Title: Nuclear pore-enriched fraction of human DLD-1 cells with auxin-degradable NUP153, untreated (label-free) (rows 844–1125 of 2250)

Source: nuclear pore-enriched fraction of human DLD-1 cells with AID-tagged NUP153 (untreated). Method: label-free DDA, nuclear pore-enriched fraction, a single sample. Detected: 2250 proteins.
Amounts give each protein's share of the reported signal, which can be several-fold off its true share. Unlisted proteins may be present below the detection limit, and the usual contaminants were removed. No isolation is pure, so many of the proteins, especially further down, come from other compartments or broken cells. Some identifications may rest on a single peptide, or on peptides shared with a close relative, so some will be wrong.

FNBP4 (Formin-binding protein 4): 82 ppm; CBX1 (Chromobox protein homolog 1): 82 ppm, known location: nucleus; EMC1 (ER membrane protein complex subunit 1): 81 ppm, known location: endoplasmic reticulum; RNF2 (E3 ubiquitin-protein ligase RING2): 81 ppm, known location: nucleus and cytoplasm; TAF1 (Transcription initiation factor TFIID subunit 1): 81 ppm, known location: nucleus; YBX1 (Y-box-binding protein 1): 80 ppm, known location: cytoplasm and nucleus; MPP7 (MAGUK p55 subfamily member 7): 80 ppm, known location: membrane and lateral cell membrane; SUV39H2 (Histone-lysine N-methyltransferase SUV39H2): 80 ppm, known location: nucleus and chromosome; TFIP11 (Tuftelin-interacting protein 11): 80 ppm, known location: cytoplasm and nucleus; SNRPF (Small nuclear ribonucleoprotein F): 79 ppm, known location: cytoplasm and cytosol; KLHDC4 (Kelch domain-containing protein 4): 79 ppm; PHF2 (Lysine-specific demethylase PHF2): 79 ppm, known location: nucleus and nucleolus; ALDH16A1 (Aldehyde dehydrogenase family 16 member A1): 79 ppm; ERH (Enhancer of rudimentary homolog): 79 ppm, known location: nucleus; LASP1 (LIM and SH3 domain protein 1): 78 ppm, known location: cytoplasm and cell cortex; NELFE (Negative elongation factor E): 78 ppm, known location: nucleus and chromosome; GAR1 (H/ACA ribonucleoprotein complex subunit 1): 78 ppm, known location: nucleus and nucleolus; H1-5 (Histone H1.5): 78 ppm, known location: nucleus and chromosome; SRSF5 (Serine/arginine-rich splicing factor 5): 77 ppm, known location: nucleus; ACLY (ATP-citrate synthase): 77 ppm, known location: cytoplasm and cytosol; CHAF1A (Chromatin assembly factor 1 subunit A): 77 ppm, known location: nucleus; UTP20 (Small subunit processome component 20 homolog): 77 ppm, known location: nucleus and nucleolus; CSNK1G3 (Casein kinase I isoform gamma-3): 77 ppm, known location: cytoplasm; BRPF1 (Peregrin): 76 ppm, known location: nucleus and chromosome; TXLNG (Gamma-taxilin): 75 ppm, known location: nucleus and cytoplasm; RPS19 (Small ribosomal subunit protein eS19): 75 ppm, known location: cytoplasm and nucleus; SLAIN2 (SLAIN motif-containing protein 2): 74 ppm, known location: cytoplasm and cytoskeleton; KIF21A (Kinesin-like protein KIF21A): 74 ppm, known location: cytoplasm and cytoskeleton.
MAD1L1 (Mitotic spindle assembly checkpoint protein MAD1): 73 ppm, known location: nucleus and chromosome; PWP1 (Periodic tryptophan protein 1 homolog): 73 ppm, known location: nucleus and nucleolus; PAXBP1 (PAX3- and PAX7-binding protein 1): 72 ppm, known location: nucleus; GPC1 (Glypican-1): 72 ppm, known location: cell membrane and endosome; ABI2 (Abl interactor 2): 72 ppm, known location: cytoplasm and nucleus; YTHDF3 (YTH domain-containing family protein 3): 72 ppm, known location: cytoplasm and cytosol; CENPB (Major centromere autoantigen B): 72 ppm, known location: nucleus and chromosome; NPM3 (Nucleoplasmin-3): 72 ppm, known location: nucleus and nucleolus; F11R (Junctional adhesion molecule A): 71 ppm, known location: cell junction and tight junction; MEAF6 (Chromatin modification-related protein MEAF6): 71 ppm, known location: nucleus and nucleolus; SHMT2 (Serine hydroxymethyltransferase, mitochondrial): 71 ppm, known location: mitochondrion and cytoplasm; SORBS1 (Sorbin and SH3 domain-containing protein 1): 70 ppm, known location: cell junction and adherens junction; RPL11 (Large ribosomal subunit protein uL5): 70 ppm, known location: nucleus and nucleolus; CPSF3 (Cleavage and polyadenylation specificity factor subunit 3): 70 ppm, known location: nucleus; DHX57 (Putative ATP-dependent RNA helicase DHX57): 70 ppm; SH3BP4 (SH3 domain-binding protein 4): 69 ppm, known location: membrane and clathrin-coated pit; RPLP2 (Large ribosomal subunit protein P2): 69 ppm; CDK1 (Cyclin-dependent kinase 1): 69 ppm, known location: nucleus and cytoplasm; MED25 (Mediator of RNA polymerase II transcription subunit 25): 69 ppm, known location: nucleus; CLP1 (Polyribonucleotide 5'-hydroxyl-kinase Clp1): 68 ppm, known location: nucleus; AAK1 (AP2-associated protein kinase 1): 68 ppm, known location: cell membrane and membrane; PPWD1 (Peptidylprolyl isomerase domain and WD repeat-containing protein 1): 68 ppm, known location: nucleus; DCAF13 (DDB1- and CUL4-associated factor 13): 68 ppm, known location: nucleus and nucleolus; NRF1 (Nuclear respiratory factor 1): 68 ppm, known location: nucleus; PPP1CA (Serine/threonine-protein phosphatase PP1-alpha catalytic subunit): 67 ppm, known location: cytoplasm and nucleus; AQR (RNA helicase aquarius): 67 ppm, known location: nucleus and nucleoplasm; NSD2 (Histone-lysine N-methyltransferase NSD2): 67 ppm, known location: nucleus and chromosome; METAP2 (Methionine aminopeptidase 2): 67 ppm, known location: cytoplasm.
RYBP (RING1 and YY1-binding protein): 66 ppm, known location: nucleus and cytoplasm; G3BP2 (Ras GTPase-activating protein-binding protein 2): 66 ppm, known location: cytoplasm and stress granule; SNRNP27 (U4/U6.U5 small nuclear ribonucleoprotein 27 kDa protein): 66 ppm, known location: nucleus; ESF1 (ESF1 homolog): 66 ppm, known location: nucleus and nucleolus; KPNB1 (Importin subunit beta-1): 66 ppm, known location: cytoplasm and nucleus; POLR2E (DNA-directed RNA polymerases I, II, and III subunit RPABC1): 66 ppm, known location: nucleus and nucleolus; MYO5B (Unconventional myosin-Vb): 66 ppm, known location: cytoplasm; SCAF11 (Protein SCAF11): 65 ppm, known location: nucleus; ARL6IP4 (ADP-ribosylation factor-like protein 6-interacting protein 4): 65 ppm, known location: nucleus and nucleolus; MAGT1 (Dolichyl-diphosphooligosaccharide--protein glycosyltransferase subunit MAGT1): 65 ppm, known location: cell membrane and endoplasmic reticulum; ARHGAP17 (Rho GTPase-activating protein 17): 65 ppm, known location: membrane and cytoplasm; SMPDL3B (Acid sphingomyelinase-like phosphodiesterase 3b): 65 ppm, known location: secreted and cell membrane; RBM17 (Splicing factor 45): 65 ppm, known location: nucleus; TRAF4 (TNF receptor-associated factor 4): 65 ppm, known location: cytoplasm and nucleus; RPL12 (Large ribosomal subunit protein uL11): 64 ppm, known location: cytoplasm; CHAF1B (Chromatin assembly factor 1 subunit B): 64 ppm, known location: nucleus and cytoplasm; ZNF318 (Zinc finger protein 318): 64 ppm, known location: nucleus; FARP1 (FERM, ARHGEF and pleckstrin domain-containing protein 1): 64 ppm, known location: cell membrane and synapse; SRSF2 (Serine/arginine-rich splicing factor 2): 64 ppm, known location: nucleus and nucleoplasm; SLC12A2 (Solute carrier family 12 member 2): 64 ppm, known location: basolateral cell membrane; PALS1 (Protein PALS1): 64 ppm, known location: Golgi and cell membrane; CDH3 (Cadherin-3): 64 ppm, known location: cell membrane; BRD9 (Bromodomain-containing protein 9): 63 ppm, known location: nucleus; TRIM2 (Tripartite motif-containing protein 2): 63 ppm, known location: cytoplasm; NFXL1 (NF-X1-type zinc finger protein NFXL1): 63 ppm, known location: membrane; RPS12 (Small ribosomal subunit protein eS12): 63 ppm, known location: cytoplasm and nucleus; DLG5 (Disks large homolog 5): 62 ppm, known location: cell junction and cell membrane; ASPH (Aspartyl/asparaginyl beta-hydroxylase): 62 ppm, known location: endoplasmic reticulum and sarcoplasmic reticulum membrane.
PODXL (Podocalyxin): 62 ppm, known location: apical cell membrane and cell projection; DTD1 (D-aminoacyl-tRNA deacylase 1): 62 ppm, known location: nucleus and cytoplasm; SHROOM3 (Protein Shroom3): 62 ppm, known location: cell junction and adherens junction; ACAT1 (Acetyl-CoA acetyltransferase, mitochondrial): 62 ppm, known location: mitochondrion; VAPA (Vesicle-associated membrane protein-associated protein A): 62 ppm, known location: endoplasmic reticulum and cell membrane; TXLNA (Alpha-taxilin): 62 ppm; PHGDH (D-3-phosphoglycerate dehydrogenase): 62 ppm; MAP4K4 (Mitogen-activated protein kinase kinase kinase kinase 4): 62 ppm, known location: cytoplasm; PPIL2 (RING-type E3 ubiquitin-protein ligase PPIL2): 61 ppm, known location: nucleus; NOS1AP (Carboxyl-terminal PDZ ligand of neuronal nitric oxide synthase protein): 61 ppm, known location: cell projection and filopodium; PPIF (Peptidyl-prolyl cis-trans isomerase F, mitochondrial): 61 ppm, known location: mitochondrion; IMMT (MICOS complex subunit MIC60): 61 ppm, known location: mitochondrion; EIF2AK2 (Interferon-induced, double-stranded RNA-activated protein kinase): 61 ppm, known location: cytoplasm and nucleus; PTPN2 (Tyrosine-protein phosphatase non-receptor type 2): 61 ppm, known location: endoplasmic reticulum and nucleus; MED19 (Mediator of RNA polymerase II transcription subunit 19): 61 ppm, known location: nucleus; SMARCAL1 (SWI/SNF-related matrix-associated actin-dependent regulator of chromatin subfamily A-like protein 1): 61 ppm, known location: nucleus; RPL14 (Large ribosomal subunit protein eL14): 61 ppm, known location: cytoplasm; ATP6V1A (V-type proton ATPase catalytic subunit A): 61 ppm, known location: cytoplasm and cytosol; TBL1XR1 (F-box-like/WD repeat-containing protein TBL1XR1): 61 ppm, known location: nucleus; PAK4 (Serine/threonine-protein kinase PAK 4): 60 ppm, known location: cytoplasm; MAK16 (Protein MAK16 homolog): 60 ppm, known location: nucleus and nucleolus; KIFC1 (Kinesin-like protein KIFC1): 60 ppm, known location: nucleus and cytoplasm; SMARCD2 (SWI/SNF-related matrix-associated actin-dependent regulator of chromatin subfamily D member 2): 60 ppm, known location: nucleus; NUP85 (Nuclear pore complex protein Nup85): 60 ppm, known location: nucleus and nuclear pore complex; TNS3 (Tensin-3): 60 ppm, known location: cell junction and focal adhesion; GSK3B (Glycogen synthase kinase-3 beta): 60 ppm, known location: cytoplasm and nucleus; CCN1 (CCN family member 1): 60 ppm, known location: secreted; RPN2 (Dolichyl-diphosphooligosaccharide--protein glycosyltransferase subunit 2): 59 ppm, known location: endoplasmic reticulum.
HNRNPUL1 (Heterogeneous nuclear ribonucleoprotein U-like protein 1): 59 ppm, known location: nucleus; CSNK1A1 (Casein kinase I isoform alpha): 59 ppm, known location: cytoplasm and cytoskeleton; RBMXL1 (RNA binding motif protein, X-linked-like-1): 59 ppm, known location: nucleus; PRRC2A (Protein PRRC2A): 58 ppm, known location: cytoplasm and nucleus; SDCBP (Syntenin-1): 58 ppm, known location: cell junction and focal adhesion; SEC24C (Protein transport protein Sec24C): 58 ppm, known location: cytoplasmic vesicle and copii-coated vesicle membrane; CIZ1 (Cip1-interacting zinc finger protein): 58 ppm, known location: nucleus; SEPTIN6 (Septin-6): 57 ppm, known location: cytoplasm and cytoskeleton; WDR59 (GATOR2 complex protein WDR59): 57 ppm, known location: lysosome; DDX50 (ATP-dependent RNA helicase DDX50): 57 ppm, known location: nucleus and nucleolus; ZC3H18 (Zinc finger CCCH domain-containing protein 18): 57 ppm, known location: nucleus; TUBB3 (Tubulin beta-3 chain): 57 ppm, known location: cytoplasm and cytoskeleton; EHMT2 (Histone-lysine N-methyltransferase EHMT2): 57 ppm, known location: nucleus and chromosome; CXXC1 (CXXC-type zinc finger protein 1): 56 ppm, known location: nucleus; RALGAPA1 (Ral GTPase-activating protein subunit alpha-1): 56 ppm, known location: cytoplasm and nucleus; FNDC3A (Fibronectin type-III domain-containing protein 3A): 56 ppm, known location: Golgi; PLK1 (Serine/threonine-protein kinase PLK1): 56 ppm, known location: nucleus and chromosome; AGFG1 (Arf-GAP domain and FG repeat-containing protein 1): 56 ppm, known location: nucleus and cytoplasmic vesicle; PAICS (Bifunctional phosphoribosylaminoimidazole carboxylase/phosphoribosylaminoimidazole succinocarboxamide synthetase): 56 ppm; EPC2 (Enhancer of polycomb homolog 2): 56 ppm, known location: nucleus; CBX2 (Chromobox protein homolog 2): 55 ppm, known location: nucleus and chromosome; RPL30 (Large ribosomal subunit protein eL30): 55 ppm, known location: cytoplasm; YTHDC2 (3'-5' RNA helicase YTHDC2): 55 ppm, known location: cytoplasm and perinuclear region; GLIPR2 (Golgi-associated plant pathogenesis-related protein 1): 55 ppm, known location: Golgi; MYOF (Myoferlin): 55 ppm, known location: cell membrane and nucleus; PDIA5 (Protein disulfide-isomerase A5): 55 ppm, known location: endoplasmic reticulum; BOD1L1 (Biorientation of chromosomes in cell division protein 1-like 1): 55 ppm, known location: chromosome; ELOA (Elongin-A): 55 ppm, known location: nucleus.
SPECC1 (Cytospin-B): 54 ppm, known location: nucleus and membrane; RPS27A (Ubiquitin-ribosomal protein eS31 fusion protein): 54 ppm, known location: cytoplasm and nucleus; DYNC1LI1 (Cytoplasmic dynein 1 light intermediate chain 1): 54 ppm, known location: cytoplasm and chromosome; SAP130 (Histone deacetylase complex subunit SAP130): 54 ppm, known location: nucleus; SF3B4 (Splicing factor 3B subunit 4): 54 ppm, known location: nucleus; CABIN1 (Calcineurin-binding protein cabin-1): 54 ppm, known location: nucleus; EHMT1 (Histone-lysine N-methyltransferase EHMT1): 54 ppm, known location: nucleus and chromosome; SENP1 (Sentrin-specific protease 1): 54 ppm, known location: nucleus and cytoplasm; CALR (Calreticulin): 53 ppm, known location: endoplasmic reticulum and cytoplasm; POLR1E (DNA-directed RNA polymerase I subunit RPA49): 53 ppm, known location: nucleus and nucleolus; LIN54 (Protein lin-54 homolog): 53 ppm, known location: nucleus; HNRNPH1 (Heterogeneous nuclear ribonucleoprotein H): 53 ppm, known location: nucleus and nucleoplasm; CDC73 (Parafibromin): 53 ppm, known location: nucleus; CEP68 (Centrosomal protein of 68 kDa): 53 ppm, known location: cytoplasm and cytoskeleton; PHC2 (Polyhomeotic-like protein 2): 53 ppm, known location: nucleus; SIPA1L3 (Signal-induced proliferation-associated 1-like protein 3): 53 ppm, known location: apical cell membrane; FTSJ3 (pre-rRNA 2'-O-ribose RNA methyltransferase FTSJ3): 53 ppm, known location: nucleus and nucleolus; RBM10 (RNA-binding protein 10): 52 ppm, known location: nucleus; BRD1 (Bromodomain-containing protein 1): 52 ppm, known location: nucleus and chromosome; MRGBP (MRG/MORF4L-binding protein): 52 ppm, known location: nucleus; SLC3A2 (Amino acid transporter heavy chain SLC3A2): 52 ppm, known location: apical cell membrane and cell membrane; RPS7 (Small ribosomal subunit protein eS7): 52 ppm, known location: cytoplasm and cytoskeleton; RPL22 (Large ribosomal subunit protein eL22): 52 ppm, known location: cytoplasm; ANKRD11 (Ankyrin repeat domain-containing protein 11): 52 ppm, known location: nucleus; FASN (Fatty acid synthase): 51 ppm, known location: cytoplasm and melanosome; MED13L (Mediator of RNA polymerase II transcription subunit 13-like): 51 ppm, known location: nucleus; GATD1 (Glutamine amidotransferase-like class 1 domain-containing protein 1): 51 ppm, known location: secreted and early endosome; BRD7 (Bromodomain-containing protein 7): 50 ppm, known location: nucleus and chromosome.
DDB2 (DNA damage-binding protein 2): 50 ppm, known location: nucleus and chromosome; RALGAPB (Ral GTPase-activating protein subunit beta): 49 ppm; ILKAP (Integrin-linked kinase-associated serine/threonine phosphatase 2C): 49 ppm, known location: cytoplasm; PNISR (Arginine/serine-rich protein PNISR): 49 ppm, known location: nucleus; SAMD9 (Sterile alpha motif domain-containing protein 9): 49 ppm, known location: cytoplasm; NUMB (Protein numb homolog): 49 ppm, known location: cell membrane and endosome membrane; TBL2 (Transducin beta-like protein 2): 49 ppm; DNAJA1 (DnaJ homolog subfamily A member 1): 49 ppm, known location: membrane and cytoplasm; RPS15 (Small ribosomal subunit protein uS19): 49 ppm, known location: cytoplasm; L3MBTL2 (Lethal(3)malignant brain tumor-like protein 2): 49 ppm, known location: nucleus; CYFIP1 (Cytoplasmic FMR1-interacting protein 1): 49 ppm, known location: cytoplasm and perinuclear region; MED20 (Mediator of RNA polymerase II transcription subunit 20): 48 ppm, known location: nucleus; TOR1AIP1 (Torsin-1A-interacting protein 1): 48 ppm, known location: nucleus; SPTY2D1 (Protein SPT2 homolog): 48 ppm, known location: nucleus and nucleolus; RPLP1 (Large ribosomal subunit protein P1): 48 ppm; DNAJB1 (DnaJ homolog subfamily B member 1): 48 ppm, known location: cytoplasm and nucleus; CASK (Peripheral plasma membrane protein CASK): 48 ppm, known location: nucleus and cytoplasm; SORBS2 (Sorbin and SH3 domain-containing protein 2): 48 ppm, known location: cytoplasm and perinuclear region; PPIL4 (Peptidyl-prolyl cis-trans isomerase-like 4): 48 ppm, known location: nucleus; H1-2 (Histone H1.2): 47 ppm, known location: nucleus and chromosome; PINX1 (PIN2/TERF1-interacting telomerase inhibitor 1): 47 ppm, known location: nucleus and nucleolus; DECR1 (2,4-dienoyl-CoA reductase [(3E)-enoyl-CoA-producing], mitochondrial): 47 ppm, known location: mitochondrion; TAF2 (Transcription initiation factor TFIID subunit 2): 47 ppm, known location: nucleus; PELP1 (Proline-, glutamic acid- and leucine-rich protein 1): 47 ppm, known location: nucleus and nucleolus; S100A10 (Protein S100-A10): 47 ppm; TRIP12 (E3 ubiquitin-protein ligase TRIP12): 47 ppm, known location: nucleus and nucleoplasm; SCRIB (Protein scribble homolog): 47 ppm, known location: cell membrane and cell junction; GATA6 (Transcription factor GATA-6): 46 ppm, known location: nucleus.
RBM12B (RNA-binding protein 12B): 46 ppm; SP3 (Transcription factor Sp3): 46 ppm, known location: nucleus and pml body; NOP14 (Nucleolar protein 14): 46 ppm, known location: nucleus and nucleolus; CUTC (Copper homeostasis protein cutC homolog): 46 ppm, known location: cytoplasm and nucleus; UIMC1 (BRCA1-A complex subunit RAP80): 46 ppm, known location: nucleus; LENG8 (Leukocyte receptor cluster member 8): 46 ppm; PCBP2 (Poly(rC)-binding protein 2): 46 ppm, known location: nucleus and cytoplasm; ZHX2 (Zinc fingers and homeoboxes protein 2): 46 ppm, known location: nucleus; BCL7C (B-cell CLL/lymphoma 7 protein family member C): 46 ppm; NHP2 (H/ACA ribonucleoprotein complex subunit 2): 46 ppm, known location: nucleus and nucleolus; DDX42 (ATP-dependent RNA helicase DDX42): 45 ppm, known location: cytoplasm and nucleus; MORF4L1 (Mortality factor 4-like protein 1): 45 ppm, known location: nucleus; SRPK1 (SRSF protein kinase 1): 45 ppm, known location: cytoplasm and nucleus; PPP1R9A (Neurabin-1): 45 ppm, known location: cytoplasm and cytoskeleton; CCNT1 (Cyclin-T1): 45 ppm, known location: nucleus; UGP2 (UTP--glucose-1-phosphate uridylyltransferase): 45 ppm, known location: cytoplasm; PATZ1 (POZ-, AT hook-, and zinc finger-containing protein 1): 45 ppm, known location: nucleus; CCT4 (T-complex protein 1 subunit delta): 45 ppm, known location: cytoplasm and melanosome; KIF20B (Kinesin-like protein KIF20B): 45 ppm, known location: nucleus and cytoplasm; BRIX1 (Ribosome biogenesis protein BRX1 homolog): 45 ppm, known location: nucleus and nucleolus; L3MBTL3 (Lethal(3)malignant brain tumor-like protein 3): 45 ppm, known location: nucleus; POLE3 (DNA polymerase epsilon subunit 3): 44 ppm, known location: nucleus; YTHDF1 (YTH domain-containing family protein 1): 44 ppm, known location: cytoplasm and p-body; ENO1 (Alpha-enolase): 44 ppm, known location: cytoplasm and cell membrane; ORC3 (Origin recognition complex subunit 3): 44 ppm, known location: nucleus and chromosome; VDAC2 (Non-selective voltage-gated ion channel VDAC2): 44 ppm, known location: mitochondrion and membrane; PAXIP1 (PAX-interacting protein 1): 44 ppm, known location: nucleus and chromosome; RPS20 (Small ribosomal subunit protein uS10): 43 ppm, known location: cytoplasm.
LAMB3 (Laminin subunit beta-3): 43 ppm, known location: secreted and extracellular space; WDR24 (GATOR2 complex protein WDR24): 43 ppm, known location: lysosome; TARS1 (Threonine--tRNA ligase 1, cytoplasmic): 43 ppm, known location: cytoplasm; WASL (Actin nucleation-promoting factor WASL): 43 ppm, known location: cytoplasm and cytoskeleton; NSMCE4A (Non-structural maintenance of chromosomes element 4 homolog A): 43 ppm, known location: nucleus and chromosome; CXADR (Coxsackievirus and adenovirus receptor): 43 ppm, known location: cell membrane and basolateral cell membrane; EEFSEC (Selenocysteine-specific elongation factor): 43 ppm, known location: cytoplasm and nucleus; WRAP53 (Telomerase Cajal body protein 1): 43 ppm, known location: nucleus and cajal body; TRMT61A (tRNA (adenine(58)-N(1))-methyltransferase catalytic subunit TRMT61A): 43 ppm, known location: nucleus; SS18 (Protein SSXT): 42 ppm, known location: nucleus; DNAJA2 (DnaJ homolog subfamily A member 2): 42 ppm, known location: membrane; CHD7 (Chromodomain-helicase-DNA-binding protein 7): 42 ppm, known location: nucleus and nucleolus; XRN1 (5'-3' exoribonuclease 1): 42 ppm, known location: cytoplasm; INTS3 (Integrator complex subunit 3): 42 ppm, known location: nucleus and cytoplasm; MSH3 (DNA mismatch repair protein Msh3): 42 ppm; MTCL1 (Microtubule cross-linking factor 1): 42 ppm, known location: lateral cell membrane and apical cell membrane; RPL18 (Large ribosomal subunit protein eL18): 42 ppm, known location: cytoplasm and cytosol; CAPRIN1 (Caprin-1): 42 ppm, known location: cytoplasm and cytoplasmic ribonucleoprotein granule; ENAH (Protein enabled homolog): 41 ppm, known location: cytoplasm and cytoskeleton; PPP1R12C (Protein phosphatase 1 regulatory subunit 12C): 41 ppm, known location: cytoplasm and cytoskeleton; MGA (MAX gene-associated protein): 41 ppm, known location: nucleus; PHF10 (PHD finger protein 10): 41 ppm, known location: nucleus; SH3PXD2B (SH3 and PX domain-containing protein 2B): 41 ppm, known location: cytoplasm and cell projection; KCTD18 (BTB/POZ domain-containing protein KCTD18): 41 ppm; RPS27 (Small ribosomal subunit protein eS27): 41 ppm, known location: cytoplasm and nucleus; C1orf226 (Uncharacterized protein C1orf226): 41 ppm; ANAPC7 (Anaphase-promoting complex subunit 7): 41 ppm, known location: cytoplasm and cytoskeleton; LEO1 (RNA polymerase-associated protein LEO1): 41 ppm, known location: nucleus.
MED23 (Mediator of RNA polymerase II transcription subunit 23): 41 ppm, known location: nucleus; WDR48 (WD repeat-containing protein 48): 41 ppm, known location: nucleus and cytoplasm; LARP1 (La-related protein 1): 41 ppm, known location: cytoplasm and cytoplasmic granule; CTSL (Procathepsin L): 40 ppm, known location: lysosome and apical cell membrane; BICRA (BRD4-interacting chromatin-remodeling complex-associated protein): 40 ppm, known location: nucleus; NAP1L1 (Nucleosome assembly protein 1-like 1): 40 ppm, known location: nucleus and melanosome; RPS23 (Small ribosomal subunit protein uS12): 40 ppm, known location: cytoplasm and cytosol; CRYBG2 (Beta/gamma crystallin domain-containing protein 2): 40 ppm; RPS5 (Small ribosomal subunit protein uS7): 40 ppm, known location: cytoplasm and nucleus; NOSIP (Nitric oxide synthase-interacting protein): 40 ppm, known location: cytoplasm and nucleus; CPVL (Probable serine carboxypeptidase CPVL): 40 ppm; ATP8B1 (Phospholipid-transporting ATPase IC): 40 ppm, known location: cell membrane and apical cell membrane; YTHDC1 (YTH domain-containing protein 1): 39 ppm, known location: nucleus; NCBP3 (Nuclear cap-binding protein subunit 3): 39 ppm, known location: nucleus and cytoplasm; G3BP1 (Ras GTPase-activating protein-binding protein 1): 39 ppm, known location: cytoplasm and cytosol; MAP4K3 (Mitogen-activated protein kinase kinase kinase kinase 3): 39 ppm; WAPL (Wings apart-like protein homolog): 39 ppm, known location: nucleus and chromosome; CALCOCO2 (Calcium-binding and coiled-coil domain-containing protein 2): 39 ppm, known location: cytoplasm and perinuclear region; ACOT13 (Acyl-coenzyme A thioesterase 13): 39 ppm, known location: cytoplasm and cytosol; KLF5 (Krueppel-like factor 5): 39 ppm, known location: nucleus; PICALM (Phosphatidylinositol-binding clathrin assembly protein): 39 ppm, known location: cell membrane and membrane; UTP3 (Something about silencing protein 10): 39 ppm, known location: nucleus and nucleolus; LDHB (L-lactate dehydrogenase B chain): 39 ppm, known location: cytoplasm and mitochondrion; CLTA (Clathrin light chain A): 39 ppm, known location: cytoplasmic vesicle membrane and membrane; MLLT1 (Protein ENL): 39 ppm, known location: nucleus; RPL28 (Large ribosomal subunit protein eL28): 38 ppm, known location: cytoplasm; NFIC (Nuclear factor 1 C-type): 38 ppm, known location: nucleus; SELENOH (Selenoprotein H): 38 ppm.
BAP1 (Ubiquitin carboxyl-terminal hydrolase BAP1): 38 ppm, known location: cytoplasm and nucleus; EIF3D (Eukaryotic translation initiation factor 3 subunit D): 38 ppm, known location: cytoplasm.